# FAM134C-GFP rescue of FAM134A/C double-knockout human induced neurons

Loss of the ER-phagy receptors FAM134A (RETREG2) and FAM134C (RETREG3) slows autophagic turnover of the endoplasmic reticulum during neuronal differentiation. FAM134A/C double-knockout H9 stem cells were given a piggyBac FAM134C-GFP transgene, converted to induced neurons and harvested on day 12. Their proteomes were compared with those of double-knockout iNeurons without the transgene.

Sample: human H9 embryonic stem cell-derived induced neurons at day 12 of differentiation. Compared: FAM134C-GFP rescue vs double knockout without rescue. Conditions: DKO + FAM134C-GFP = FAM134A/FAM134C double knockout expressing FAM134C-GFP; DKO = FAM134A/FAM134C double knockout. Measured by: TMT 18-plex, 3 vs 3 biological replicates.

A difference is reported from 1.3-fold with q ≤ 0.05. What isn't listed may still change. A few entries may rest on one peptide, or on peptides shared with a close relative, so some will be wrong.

Of 6198 proteins tested, 34 were higher and 73 lower in “DKO + FAM134C-GFP” than in “DKO”.

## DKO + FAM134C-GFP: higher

| Gene | Description | Factor | Consistent replicates | q |
| --- | --- | --- | --- | --- |
| RETREG3 | Reticulophagy regulator 3 | 12× | 3/3 | 8e-06 |
| REEP3 | Receptor expression-enhancing protein 3 | 2.2× | 3/3 | 0.003 |
| CRABP1 | Cellular retinoic acid-binding protein 1 | 1.8× | 3/3 | 0.01 |
| TUSC2 | Tumor suppressor candidate 2 | 1.7× | 3/3 | 0.03 |
| C11orf54 | Ester hydrolase C11orf54 | 1.7× | 3/3 | 0.03 |
| SUB1 | Activated RNA polymerase II transcriptional coactivator p15 | 1.7× | 3/3 | 0.04 |
| HSPB1 | Heat shock protein beta-1 | 1.6× | 3/3 | 0.04 |
| COPS8 | COP9 signalosome complex subunit 8 | 1.6× | 3/3 | 0.03 |
| PFN1 | Profilin-1 | 1.5× | 3/3 | 0.01 |
| P4HTM | Transmembrane prolyl 4-hydroxylase | 1.5× | 3/3 | 0.03 |
| REEP2 | Receptor expression-enhancing protein 2 | 1.5× | 3/3 | 0.03 |
| CAPG | Macrophage-capping protein | 1.5× | 3/3 | 0.03 |
| PPIL3 | Peptidyl-prolyl cis-trans isomerase-like 3 | 1.5× | 3/3 | 0.03 |
| REM2 | GTP-binding protein REM 2 | 1.5× | 3/3 | 0.03 |
| UBE2I | H3BQQ9_HUMAN SUMO-conjugating enzyme UBC9 | 1.5× | 3/3 | 0.03 |
| CTSB | Cathepsin B | 1.5× | 3/3 | 0.04 |
| SOWAHC | Ankyrin repeat domain-containing protein SOWAHC | 1.4× | 3/3 | 0.05 |
| ACTG1 | K7EM38_HUMAN Actin, cytoplasmic 2, N-terminally processed | 1.4× | 3/3 | 0.04 |
| TPD52 | Tumor protein D52 | 1.4× | 3/3 | 0.04 |
| REEP1 | Receptor expression-enhancing protein 1 | 1.4× | 3/3 | 0.03 |
| MRPL50 | Large ribosomal subunit protein mL50 | 1.4× | 3/3 | 0.04 |
| FAM169A | Soluble lamin-associated protein of 75 kDa | 1.4× | 3/3 | 0.04 |
| MEF2A | Myocyte-specific enhancer factor 2A | 1.4× | 3/3 | 0.05 |
| PYGO2 | Pygopus homolog 2 | 1.4× | 3/3 | 0.04 |
| LMOD1 | Leiomodin-1 | 1.4× | 3/3 | 0.03 |
| ZNF609 | Zinc finger protein 609 | 1.3× | 3/3 | 0.03 |
| GORAB | RAB6-interacting golgin | 1.3× | 3/3 | 0.03 |
| MDP1 | Magnesium-dependent phosphatase 1 | 1.3× | 3/3 | 0.04 |
| ATXN7L3B | Ataxin-7-like protein 3B | 1.3× | 3/3 | 0.04 |
| BCL9 | B-cell CLL/lymphoma 9 protein | 1.3× | 3/3 | 0.04 |
| ATXN1L | Ataxin-1-like | 1.3× | 3/3 | 0.04 |
| ARL6IP4 | ADP-ribosylation factor-like protein 6-interacting protein 4 | 1.3× | 3/3 | 0.04 |
| ZSCAN18 | Zinc finger and SCAN domain-containing protein 18 | 1.3× | 3/3 | 0.03 |
| EWSR1 | RNA-binding protein EWS | 1.3× | 3/3 | 0.04 |

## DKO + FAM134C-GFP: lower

| Gene name | Protein name | Factor | Consistent replicates | q |
| --- | --- | --- | --- | --- |
| ELOVL6 | Very long chain fatty acid elongase 6 | 1.9× | 3/3 | 0.03 |
| TMEM120B | Transmembrane protein 120B | 1.7× | 3/3 | 0.04 |
| GNB1 | Guanine nucleotide-binding protein G(I)/G(S)/G(T) subunit beta-1 | 1.6× | 3/3 | 0.01 |
| EPHA7 | Ephrin type-A receptor 7 | 1.6× | 3/3 | 0.03 |
| LBR | Delta(14)-sterol reductase LBR | 1.5× | 3/3 | 0.03 |
| U2AF2 | Splicing factor U2AF 65 kDa subunit | 1.5× | 3/3 | 0.05 |
| NPM3 | Nucleoplasmin-3 | 1.5× | 3/3 | 0.04 |
| RHOC | Rho-related GTP-binding protein RhoC | 1.5× | 3/3 | 0.03 |
| PTDSS1 | Phosphatidylserine synthase 1 | 1.5× | 3/3 | 0.03 |
| SCD | Stearoyl-CoA desaturase | 1.5× | 3/3 | 0.04 |
| FN1 | Fibronectin | 1.5× | 3/3 | 0.04 |
| RAB18 | Ras-related protein Rab-18 | 1.5× | 3/3 | 0.03 |
| RAC1 | Ras-related C3 botulinum toxin substrate 1 | 1.5× | 3/3 | 0.05 |
| FUBP3 | Far upstream element-binding protein 3 | 1.5× | 3/3 | 0.04 |
| EPHA2 | Ephrin type-A receptor 2 | 1.5× | 3/3 | 0.04 |
| DHCR24 | Delta(24)-sterol reductase | 1.5× | 3/3 | 0.03 |
| SRSF9 | Serine/arginine-rich splicing factor 9 | 1.5× | 3/3 | 0.03 |
| SLC37A4 | Glucose-6-phosphate exchanger SLC37A4 | 1.5× | 3/3 | 0.04 |
| GNAI1 | Guanine nucleotide-binding protein G(i) subunit alpha-1 | 1.5× | 3/3 | 0.04 |
| ZNF326 | DBIRD complex subunit ZNF326 | 1.5× | 3/3 | 0.04 |
| TM7SF2 | Delta(14)-sterol reductase TM7SF2 | 1.4× | 3/3 | 0.03 |
| GDE1 | Glycerophosphodiester phosphodiesterase 1 | 1.4× | 3/3 | 0.03 |
| H3-3A | Histone H3.3 | 1.4× | 3/3 | 0.03 |
| BLVRB | Flavin reductase (NADPH) | 1.4× | 3/3 | 0.04 |
| EPHA3 | Ephrin type-A receptor 3 | 1.4× | 3/3 | 0.05 |
| TXNDC15 | Thioredoxin domain-containing protein 15 | 1.4× | 3/3 | 0.04 |
| PACC1 | Proton-activated chloride channel | 1.4× | 3/3 | 0.03 |
| OLFM1 | Noelin | 1.4× | 3/3 | 0.04 |
| SCCPDH | Saccharopine dehydrogenase-like oxidoreductase | 1.4× | 3/3 | 0.04 |
| TMEM205 | Transmembrane protein 205 | 1.4× | 3/3 | 0.01 |
| EBP | 3-beta-hydroxysteroid-Delta(8),Delta(7)-isomerase | 1.4× | 3/3 | 0.05 |
| H4C1 | Histone H4 | 1.4× | 3/3 | 0.05 |
| IGSF8 | Immunoglobulin superfamily member 8 | 1.4× | 3/3 | 0.04 |
| EPHX1 | Epoxide hydrolase 1 | 1.4× | 3/3 | 0.03 |
| DHCR7 | 7-dehydrocholesterol reductase | 1.4× | 3/3 | 0.04 |
| HMGCR | 3-hydroxy-3-methylglutaryl-coenzyme A reductase | 1.4× | 3/3 | 0.03 |
| LCLAT1 | Lysocardiolipin acyltransferase 1 | 1.4× | 3/3 | 0.02 |
| ITGA1 | Integrin alpha-1 | 1.4× | 3/3 | 0.04 |
| ILVBL | 2-hydroxyacyl-CoA lyase 2 | 1.4× | 3/3 | 0.04 |
| GNAZ | Guanine nucleotide-binding protein G(z) subunit alpha | 1.3× | 3/3 | 0.04 |
| NRM | Nurim | 1.3× | 3/3 | 0.03 |
| CLPTM1L | Lipid scramblase CLPTM1L | 1.3× | 3/3 | 0.03 |
| ADPGK | ADP-dependent glucokinase | 1.3× | 3/3 | 0.04 |
| PIGS | GPI-anchor transamidase component PIGS | 1.3× | 3/3 | 0.03 |
| SUN1 | SUN domain-containing protein 1 | 1.3× | 3/3 | 0.04 |
| ALG5 | Dolichyl-phosphate beta-glucosyltransferase | 1.3× | 3/3 | 0.03 |
| MAGT1 | Dolichyl-diphosphooligosaccharide--protein glycosyltransferase subunit MAGT1 | 1.3× | 3/3 | 0.03 |
| ENDOD1 | Endonuclease domain-containing 1 protein | 1.3× | 3/3 | 0.03 |
| FADS2 | Acyl-CoA 6-desaturase | 1.3× | 3/3 | 0.03 |
| ATP2A2 | Sarcoplasmic/endoplasmic reticulum calcium ATPase 2 | 1.3× | 3/3 | 0.03 |
| RETSAT | All-trans-retinol 13,14-reductase | 1.3× | 3/3 | 0.03 |
| TECR | Very-long-chain enoyl-CoA reductase | 1.3× | 3/3 | 0.04 |
| CDIPT | CDP-diacylglycerol--inositol 3-phosphatidyltransferase | 1.3× | 3/3 | 0.04 |
| HACD3 | Very-long-chain (3R)-3-hydroxyacyl-CoA dehydratase 3 | 1.3× | 3/3 | 0.03 |
| ZNF697 | Zinc finger protein 697 | 1.3× | 3/3 | 0.04 |
| GOLT1B | Vesicle transport protein GOT1B | 1.3× | 3/3 | 0.03 |
| MMGT1 | ER membrane protein complex subunit 5 | 1.3× | 3/3 | 0.04 |
| SERPINI1 | Neuroserpin | 1.3× | 3/3 | 0.03 |
| TMEM65 | Transmembrane protein 65 | 1.3× | 3/3 | 0.04 |
| SLC12A6 | Solute carrier family 12 member 6 | 1.3× | 3/3 | 0.04 |
| SMPD4 | Sphingomyelin phosphodiesterase 4 | 1.3× | 3/3 | 0.03 |
| TMX1 | Thioredoxin-related transmembrane protein 1 | 1.3× | 3/3 | 0.03 |
| DHRS7B | Dehydrogenase/reductase SDR family member 7B | 1.3× | 3/3 | 0.03 |
| VWA5B2 | von Willebrand factor A domain-containing protein 5B2 | 1.3× | 3/3 | 0.05 |
| SUSD2 | Sushi domain-containing protein 2 | 1.3× | 3/3 | 0.03 |
| SV2B | Synaptic vesicle glycoprotein 2B | 1.3× | 3/3 | 0.04 |
| ENY2 | Transcription and mRNA export factor ENY2 | 1.3× | 3/3 | 0.05 |
| ASPH | Aspartyl/asparaginyl beta-hydroxylase | 1.3× | 3/3 | 0.04 |
| KCTD12 | BTB/POZ domain-containing protein KCTD12 | 1.3× | 3/3 | 0.04 |
| RHOT2 | Mitochondrial Rho GTPase 2 | 1.3× | 3/3 | 0.03 |
| DHRS1 | Dehydrogenase/reductase SDR family member 1 | 1.3× | 3/3 | 0.05 |
| VMA12 | Vacuolar ATPase assembly protein VMA12 | 1.3× | 3/3 | 0.04 |
| TST | Thiosulfate sulfurtransferase | 1.3× | 3/3 | 0.04 |

Re-expressed FAM134C (RETREG3) rises strongly, together with the tubular ER-shaping proteins REEP1, REEP2 and REEP3. Many ER-membrane enzymes decrease, including the sterol reductases LBR, TM7SF2 and DHCR24, stearoyl-CoA desaturase and phospholipid synthases such as PTDSS1 and CDIPT. This pattern fits renewed autophagic clearance of ER membrane once FAM134C is restored.